HexCer 16:0;O2/26:0;O

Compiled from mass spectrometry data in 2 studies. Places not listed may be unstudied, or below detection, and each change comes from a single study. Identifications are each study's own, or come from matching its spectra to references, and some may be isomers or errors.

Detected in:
- liver (Mus musculus) — 1 study
- liver tumor (Mus musculus) — 1 study

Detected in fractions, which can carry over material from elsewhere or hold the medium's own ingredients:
- heart, mitochondria (Mus musculus) — 1 study